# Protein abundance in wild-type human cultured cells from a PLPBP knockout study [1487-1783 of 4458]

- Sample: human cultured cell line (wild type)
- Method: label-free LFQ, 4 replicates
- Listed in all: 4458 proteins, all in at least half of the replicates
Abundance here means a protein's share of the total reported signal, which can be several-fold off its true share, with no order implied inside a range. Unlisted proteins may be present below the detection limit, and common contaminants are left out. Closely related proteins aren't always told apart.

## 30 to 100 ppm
symbol,accession,protein_name
AARS2,Q5JTZ9,"Alanine--tRNA ligase, mitochondrial"
ACADVL,P49748,"Very long-chain specific acyl-CoA dehydrogenase, mitochondrial"
ACIN1,Q9UKV3,Apoptotic chromatin condensation inducer in the nucleus
ACSL1,P33121,Long-chain-fatty-acid--CoA ligase 1
ACSL4,O60488,Long-chain-fatty-acid--CoA ligase 4
AGFG1,P52594,Arf-GAP domain and FG repeat-containing protein 1
AHCYL1,O43865,S-adenosylhomocysteine hydrolase-like protein 1
ALCAM,Q13740,CD166 antigen
ALDH1A2,O94788,Retinal dehydrogenase 2
ALDH5A1,P51649,"Succinate-semialdehyde dehydrogenase, mitochondrial"
ANXA4,P09525,Annexin A4
APPL1,Q9UKG1,DCC-interacting protein 13-alpha
ARF5,P84085,ADP-ribosylation factor 5
ARFIP1,P53367,Arfaptin-1
ARL6IP5,O75915,PRA1 family protein 3
ARL8A,Q96BM9,ADP-ribosylation factor-like protein 8A
ARMCX3,Q9UH62,Armadillo repeat-containing X-linked protein 3
ARPC5,O15511,Actin-related protein 2/3 complex subunit 5
ASPH,Q12797,Aspartyl/asparaginyl beta-hydroxylase
ATG3,Q9NT62,Ubiquitin-like-conjugating enzyme ATG3
ATL3,Q6DD88,Atlastin-3
ATP6V0D1,P61421,V-type proton ATPase subunit d 1
ATP6V1F,Q16864,V-type proton ATPase subunit F
ATP6V1H,Q9UI12,V-type proton ATPase subunit H
BAG3,O95817,BAG family molecular chaperone regulator 3
BCAS2,O75934,Pre-mRNA-splicing factor SPF27
BCAT2,O15382,"Branched-chain-amino-acid aminotransferase, mitochondrial"
BCLAF1,Q9NYF8,Bcl-2-associated transcription factor 1
BTF3L4,Q96K17,Transcription factor BTF3 homolog 4
BYSL,Q13895,Bystin
CCNB1,P14635,G2/mitotic-specific cyclin-B1
CD2AP,Q9Y5K6,CD2-associated protein
CDC42,P60953,Cell division control protein 42 homolog
CDC73,Q6P1J9,Parafibromin
CDH2,P19022,Cadherin-2
CDK5RAP3,Q96JB5,CDK5 regulatory subunit-associated protein 3
CFL2,Q9Y281,Cofilin-2
CHERP,Q8IWX8,Calcium homeostasis endoplasmic reticulum protein
COA4,Q9NYJ1,"Cytochrome c oxidase assembly factor 4 homolog, mitochondrial"
COA6,Q5JTJ3,Cytochrome c oxidase assembly factor 6 homolog
COASY,Q13057,Bifunctional coenzyme A synthase
COMT,P21964,Catechol O-methyltransferase
COPS7B,Q9H9Q2,COP9 signalosome complex subunit 7b
COQ8A,Q8NI60,"Atypical kinase COQ8A, mitochondrial"
CORO7-PAM16,A0A0A6YYL4,Coronin
COX6C,P09669,Cytochrome c oxidase subunit 6C
CPD,O75976,Carboxypeptidase D
CPSF7,Q8N684,Cleavage and polyadenylation specificity factor subunit 7
CPT2,P23786,"Carnitine O-palmitoyltransferase 2, mitochondrial"
CPVL,Q9H3G5,Probable serine carboxypeptidase CPVL
CRTAP,O75718,Cartilage-associated protein
CTH,P32929,Cystathionine gamma-lyase
CTNNBL1,Q8WYA6,Beta-catenin-like protein 1
CTPS2,Q9NRF8,CTP synthase 2
CWC27,Q6UX04,Spliceosome-associated protein CWC27 homolog
CWF19L1,Q69YN2,CWF19-like protein 1
CYFIP1,Q7L576,Cytoplasmic FMR1-interacting protein 1
DAZAP1,Q96EP5,DAZ-associated protein 1
DBN1,Q16643,Drebrin
DBT,P11182,"Lipoamide acyltransferase component of branched-chain alpha-keto acid dehydrogenase complex, mitochondrial"
DCTN4,Q9UJW0,Dynactin subunit 4
DCUN1D5,Q9BTE7,DCN1-like protein 5
DDRGK1,Q96HY6,DDRGK domain-containing protein 1
DDX39A,O00148,ATP-dependent RNA helicase DDX39A
DDX42,Q86XP3,ATP-dependent RNA helicase DDX42
DHFR,P00374,Dihydrofolate reductase
DHX16,O60231,Pre-mRNA-splicing factor ATP-dependent RNA helicase DHX16
DHX57,Q6P158,Putative ATP-dependent RNA helicase DHX57
DNAJC11,Q9NVH1,DnaJ homolog subfamily C member 11
DNAJC2,Q99543,DnaJ homolog subfamily C member 2
DRG2,P55039,Developmentally-regulated GTP-binding protein 2
DYNLT1,P63172,Dynein light chain Tctex-type 1
EDC3,Q96F86,Enhancer of mRNA-decapping protein 3
EEF1A2,Q05639,Elongation factor 1-alpha 2
EFHD2,Q96C19,EF-hand domain-containing protein D2
EIF1B,O60739,Eukaryotic translation initiation factor 1b
EIF2AK2,P19525,"Interferon-induced, double-stranded RNA-activated protein kinase"
EIF2B2,P49770,Translation initiation factor eIF2B subunit beta
EMC3,Q9P0I2,ER membrane protein complex subunit 3
EMC7,Q9NPA0,Endoplasmic reticulum membrane protein complex subunit 7
EPS15L1,Q9UBC2,Epidermal growth factor receptor substrate 15-like 1
ERCC6L,Q2NKX8,DNA excision repair protein ERCC-6-like
EXOC7,Q9UPT5,Exocyst complex component 7
EXOSC10,Q01780,Exosome complex component 10
EYA3,Q99504,Protein phosphatase EYA3
FAM136A,Q96C01,Protein FAM136A
FBL,P22087,rRNA 2'-O-methyltransferase fibrillarin
FECH,P22830,"Ferrochelatase, mitochondrial"
FKBP2,P26885,Peptidyl-prolyl cis-trans isomerase FKBP2
FLNC,Q14315,Filamin-C
GABARAP,O95166,Gamma-aminobutyric acid receptor-associated protein
GATAD2B,Q8WXI9,Transcriptional repressor p66-beta
GATC,O43716,"Glutamyl-tRNA(Gln) amidotransferase subunit C, mitochondrial"
GGH,Q92820,Gamma-glutamyl hydrolase
GINS3,Q9BRX5,DNA replication complex GINS protein PSF3
GINS4,Q9BRT9,DNA replication complex GINS protein SLD5
GNB1,P62873,Guanine nucleotide-binding protein G(I)/G(S)/G(T) subunit beta-1
GNPAT,O15228,Dihydroxyacetone phosphate acyltransferase
GNPNAT1,Q96EK6,Glucosamine 6-phosphate N-acetyltransferase
GNS,P15586,N-acetylglucosamine-6-sulfatase
GORASP2,Q9H8Y8,Golgi reassembly-stacking protein 2
GPHN,Q9NQX3,Gephyrin
HAGH,Q16775,"Hydroxyacylglutathione hydrolase, mitochondrial"
HDDC2,Q7Z4H3,5'-deoxynucleotidase HDDC2
HEBP2,Q9Y5Z4,Heme-binding protein 2
HEL-S-31,V9HWH3,Mitogen-activated protein kinase kinase kinase kinase 4
HIBADH,P31937,"3-hydroxyisobutyrate dehydrogenase, mitochondrial"
HK2,P52789,Hexokinase-2
HMGN5,P82970,High mobility group nucleosome-binding domain-containing protein 5
HSPB1,P04792,Heat shock protein beta-1
HSPBP1,Q9NZL4,Hsp70-binding protein 1
HTT,P42858,Huntingtin
IFT27,Q9BW83,Intraflagellar transport protein 27 homolog
IGF2R,P11717,Cation-independent mannose-6-phosphate receptor
IKBIP,Q70UQ0,Inhibitor of nuclear factor kappa-B kinase-interacting protein
ILK,Q13418,Scaffold protein ILK
IMPDH1,P20839,Inosine-5'-monophosphate dehydrogenase 1
KDM1A,O60341,Lysine-specific histone demethylase 1A
KDM3B,Q7LBC6,Lysine-specific demethylase 3B
KNS2,Q7RTQ9,Kinesin light chain 1
LACTB2,Q53H82,Endoribonuclease LACTB2
LAMP2,P13473,Lysosome-associated membrane glycoprotein 2
LAMTOR1,Q6IAA8,Ragulator complex protein LAMTOR1
LAMTOR3,Q9UHA4,Ragulator complex protein LAMTOR3
LANCL1,O43813,Glutathione S-transferase LANCL1
LIN7C,Q9NUP9,Protein lin-7 homolog C
LMNA,P02545,Prelamin-A/C
LRBA,P50851,Lipopolysaccharide-responsive and beige-like anchor protein
LRPAP1,P30533,Alpha-2-macroglobulin receptor-associated protein
LSM3,P62310,U6 snRNA-associated Sm-like protein LSm3
LSM4,Q9Y4Z0,U6 snRNA-associated Sm-like protein LSm4
LSM7,Q9UK45,U6 snRNA-associated Sm-like protein LSm7
LZTFL1,Q9NQ48,Leucine zipper transcription factor-like protein 1
MAP1LC3B/MAP1LC3B2,Q9GZQ8,Microtubule-associated protein 1 light chain 3 beta
MDN1,Q9NU22,Midasin
MMS19,Q96T76,MMS19 nucleotide excision repair protein homolog
MOB1A/MOB1B,Q9H8S9,MOB kinase activator 1A
MRPL16,Q9NX20,Large ribosomal subunit protein uL16m
MRPL19,P49406,Large ribosomal subunit protein bL19m
MRPL21,Q7Z2W9,Large ribosomal subunit protein bL21m
MRPL28,Q13084,Large ribosomal subunit protein bL28m
MRPL37,Q9BZE1,Large ribosomal subunit protein mL37
MRPL41,Q8IXM3,Large ribosomal subunit protein mL41
MRPL44,Q9H9J2,Large ribosomal subunit protein mL44
MRPL45,Q9BRJ2,Large ribosomal subunit protein mL45
MRPL49,Q13405,Large ribosomal subunit protein mL49
MRPL50,Q8N5N7,Large ribosomal subunit protein mL50
MRPS16,Q9Y3D3,Small ribosomal subunit protein bS16m
MRPS2,Q9Y399,Small ribosomal subunit protein uS2m
MRPS25,P82663,Small ribosomal subunit protein mS25
MRPS9,P82933,Small ribosomal subunit protein uS9m
MTA1,Q13330,Metastasis-associated protein MTA1
MTX2,O75431,Metaxin-2
MYCBP,Q99417,c-Myc-binding protein
NAA25,Q14CX7,"N-alpha-acetyltransferase 25, NatB auxiliary subunit"
NCAPD3,P42695,Condensin-2 complex subunit D3
NDRG1,Q92597,Protein NDRG1
NDUFA12,Q9UI09,NADH dehydrogenase [ubiquinone] 1 alpha subcomplex subunit 12
NDUFA2,O43678,NADH dehydrogenase [ubiquinone] 1 alpha subcomplex subunit 2
NDUFB6,O95139,NADH dehydrogenase [ubiquinone] 1 beta subcomplex subunit 6
NDUFB9,Q9Y6M9,NADH dehydrogenase [ubiquinone] 1 beta subcomplex subunit 9
NELFB,Q8WX92,Negative elongation factor B
NIF3L1,Q9GZT8,NIF3-like protein 1
NIPSNAP3A,Q9UFN0,Protein NipSnap homolog 3A
NIT2,Q9NQR4,Omega-amidase NIT2
NLN,Q9BYT8,"Neurolysin, mitochondrial"
NMD3,Q96D46,60S ribosomal export protein NMD3
NOP56,O00567,Nucleolar protein 56
NOSIP,Q9Y314,Nitric oxide synthase-interacting protein
NPM3,O75607,Nucleoplasmin-3
NUCB1,Q02818,Nucleobindin-1
NUP133,Q8WUM0,Nuclear pore complex protein Nup133
NUP50,Q9UKX7,Nuclear pore complex protein Nup50
OCIAD1,Q9NX40,OCIA domain-containing protein 1
OPA1,O60313,"Dynamin-like GTPase OPA1, mitochondrial"
OXCT1,P55809,"Succinyl-CoA:3-ketoacid coenzyme A transferase 1, mitochondrial"
P3H1,Q32P28,Prolyl 3-hydroxylase 1
P4HA2,O15460,Prolyl 4-hydroxylase subunit alpha-2
PABPN1,Q86U42,Polyadenylate-binding protein 2
PC,P11498,"Pyruvate carboxylase, mitochondrial"
PEF1,Q9UBV8,Peflin
PICALM,Q13492,Phosphatidylinositol-binding clathrin assembly protein
PLCG1,P19174,"1-phosphatidylinositol 4,5-bisphosphate phosphodiesterase gamma-1"
PMVK,Q15126,Phosphomevalonate kinase
PNN,Q9H307,Pinin
POFUT1,Q9H488,GDP-fucose protein O-fucosyltransferase 1
POLE,Q07864,DNA polymerase epsilon catalytic subunit A
POLE3,Q9NRF9,DNA polymerase epsilon subunit 3
POLR2H,P52434,"DNA-directed RNA polymerases I, II, and III subunit RPABC3"
POLR3A,O14802,DNA-directed RNA polymerase III subunit RPC1
POLRMT,O00411,"DNA-directed RNA polymerase, mitochondrial"
PPIE,Q9UNP9,Peptidyl-prolyl cis-trans isomerase E
PPIH,O43447,Peptidyl-prolyl cis-trans isomerase H
PPP1R12A,O14974,Protein phosphatase 1 regulatory subunit 12A
PPP3CA,Q08209,Protein phosphatase 3 catalytic subunit alpha
PPP4C,P60510,Serine/threonine-protein phosphatase 4 catalytic subunit
PPP4R2,Q9NY27,Serine/threonine-protein phosphatase 4 regulatory subunit 2
PPP6R3,Q5H9R7,Serine/threonine-protein phosphatase 6 regulatory subunit 3
PPT1,P50897,Palmitoyl-protein thioesterase 1
PPWD1,Q96BP3,Peptidylprolyl isomerase domain and WD repeat-containing protein 1
PRIM2,P49643,DNA primase large subunit
PRKAG1,P54619,5'-AMP-activated protein kinase subunit gamma-1
PRPF4,O43172,U4/U6 small nuclear ribonucleoprotein Prp4
PRPSAP1,Q14558,Phosphoribosyl pyrophosphate synthase-associated protein 1
PSMB7,Q99436,Proteasome subunit beta type-7
PSMF1,Q92530,Proteasome inhibitor PI31 subunit
PSPH,P78330,Phosphoserine phosphatase
PTK7,Q13308,Inactive tyrosine-protein kinase 7
PTRH2,Q9Y3E5,"Peptidyl-tRNA hydrolase 2, mitochondrial"
QKI,Q96PU8,KH domain-containing RNA-binding protein QKI
RAB4A,P20338,Ras-related protein Rab-4A
RAP1GDS1,P52306,Rap1 GTPase-GDP dissociation stimulator 1
RBM25,P49756,RNA-binding protein 25
RBX1,P62877,E3 ubiquitin-protein ligase RBX1
REXO2,Q9Y3B8,"Oligoribonuclease, mitochondrial"
RFC3,P40938,Replication factor C subunit 3
RIC8A,Q9NPQ8,Chaperone Ric-8A
RIDA,P52758,2-iminobutanoate/2-iminopropanoate deaminase
RNH1,P13489,Ribonuclease inhibitor
RNPS1,Q15287,RNA-binding protein with serine-rich domain 1
ROCK1,Q13464,Rho-associated protein kinase 1
RSU1,Q15404,Ras suppressor protein 1
RTCA,O00442,RNA 3'-terminal phosphate cyclase
RTTN,Q86VV8,Rotatin
S100A11,P31949,Protein S100-A11
SCPEP1,Q9HB40,Retinoid-inducible serine carboxypeptidase
SCRN1,Q12765,Secernin-1
SCYL2,Q6P3W7,SCY1-like protein 2
SEC11A,P67812,Signal peptidase complex catalytic subunit SEC11A
SEL1L,Q9UBV2,Protein sel-1 homolog 1
SEPTIN6,Q14141,Septin-6
SH3BGRL3,Q9H299,SH3 domain-binding glutamic acid-rich-like protein 3
SIN3A,Q96ST3,Paired amphipathic helix protein Sin3a
SKIC3,Q6PGP7,Superkiller complex protein 3
SLC35A4,L0R6Q1,SLC35A4 upstream open reading frame protein
SMN1,Q16637,Survival motor neuron protein
SNX12,Q9UMY4,Sorting nexin-12
SPC24,Q8NBT2,Kinetochore protein Spc24
SPCS2,Q15005,Signal peptidase complex subunit 2
SPR,P35270,Sepiapterin reductase
SRPRA,P08240,Signal recognition particle receptor subunit alpha
SRRM1,Q8IYB3,Serine/arginine repetitive matrix protein 1
SSR1,P43307,Translocon-associated protein subunit alpha
STAG2,Q8N3U4,Cohesin subunit SA-2
STAU1,O95793,Double-stranded RNA-binding protein Staufen homolog 1
STRN,O43815,Striatin
STX5,Q13190,Syntaxin-5
SYMPK,Q92797,Symplekin
SYNE1,Q8NF91,Nesprin-1
TACC3,Q9Y6A5,Transforming acidic coiled-coil-containing protein 3
TARS2,Q9BW92,"Threonine--tRNA ligase, mitochondrial"
TES,Q9UGI8,Testin
TFIP11,Q9UBB9,Tuftelin-interacting protein 11
THRAP3,Q9Y2W1,Thyroid hormone receptor-associated protein 3
TIGAR,Q9NQ88,"Fructose-2,6-bisphosphatase TIGAR"
TIMM50,Q3ZCQ8,Mitochondrial import inner membrane translocase subunit TIM50
TIMM9,Q9Y5J7,Mitochondrial import inner membrane translocase subunit Tim9
TMEM109,Q9BVC6,Voltage-gated monoatomic cation channel TMEM109
TMOD3,Q9NYL9,Tropomodulin-3
TMSB4X,P62328,Thymosin beta-4
TMX1,Q9H3N1,Thioredoxin-related transmembrane protein 1
TOM1,O60784,Target of Myb1 membrane trafficking protein
TOMM22,Q9NS69,Mitochondrial import receptor subunit TOM22 homolog
TOMM34,Q15785,Mitochondrial import receptor subunit TOM34
TOMM5,Q8N4H5,Mitochondrial import receptor subunit TOM5 homolog
TPM4,P67936,Tropomyosin alpha-4 chain
TPP1,O14773,Tripeptidyl-peptidase 1
TRIR,Q9BQ61,Telomerase RNA component interacting RNase
TTC4,O95801,Tetratricopeptide repeat protein 4
TUBB4A,P04350,Tubulin beta-4A chain
TUBGCP2,Q9BSJ2,Gamma-tubulin complex component 2
UBE2S,Q16763,Ubiquitin-conjugating enzyme E2 S
UBE2T,Q9NPD8,Ubiquitin-conjugating enzyme E2 T
UBFD1,O14562,Ubiquitin domain-containing protein UBFD1
UBQLN2,Q9UHD9,Ubiquilin-2
UBR5,O95071,E3 ubiquitin-protein ligase UBR5
UGDH,O60701,UDP-glucose 6-dehydrogenase
USP10,Q14694,Ubiquitin carboxyl-terminal hydrolase 10
USP39,Q53GS9,Ubiquitin carboxyl-terminal hydrolase 39
UTRN,P46939,Utrophin
VAMP3,Q15836,Vesicle-associated membrane protein 3
VAMP7,P51809,Vesicle-associated membrane protein 7
VPS36,Q86VN1,Vacuolar protein-sorting-associated protein 36
VPS4A,Q9UN37,Vacuolar protein sorting-associated protein 4A
VPS4B,O75351,Vacuolar protein sorting-associated protein 4B
VRK1,Q99986,Serine/threonine-protein kinase VRK1
WAPL,Q7Z5K2,Wings apart-like protein homolog
WBP2,Q969T9,WW domain-binding protein 2
WDR26,Q9H7D7,WD repeat-containing protein 26
WDR5,P61964,WD repeat-containing protein 5
YME1L1,Q96TA2,ATP-dependent zinc metalloprotease YME1L1
YTHDC2,Q9H6S0,3'-5' RNA helicase YTHDC2
ZC3H15,Q8WU90,Zinc finger CCCH domain-containing protein 15
ZC3H4,Q9UPT8,Zinc finger CCCH domain-containing protein 4
ZPR1,O75312,Zinc finger protein ZPR1
ZRANB2,O95218,Zinc finger Ran-binding domain-containing protein 2
ZYX,Q15942,Zyxin